# C3H8ORF80 – Uncharacterized protein in Gallus gallus

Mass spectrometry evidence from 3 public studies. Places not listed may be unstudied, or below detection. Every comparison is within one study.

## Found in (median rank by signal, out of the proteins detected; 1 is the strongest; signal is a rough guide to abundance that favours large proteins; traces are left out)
- bursa of Fabricius (Gallus gallus with Reticuloendotheliosis virus)	#3300 of 5600 (1 study)

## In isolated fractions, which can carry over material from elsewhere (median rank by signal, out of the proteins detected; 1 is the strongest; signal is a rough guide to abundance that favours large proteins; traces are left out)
- DT40 cells, chromatin	#1500 of 5700 (1 study)

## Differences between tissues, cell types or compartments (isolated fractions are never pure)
- migrasomes (collagen) vs cell body — Gallus gallus embryo cells — 2.2x lower (n=3)
- migrasomes (trypsin) vs cell body — Gallus gallus embryo cells — 2.3x lower (n=2)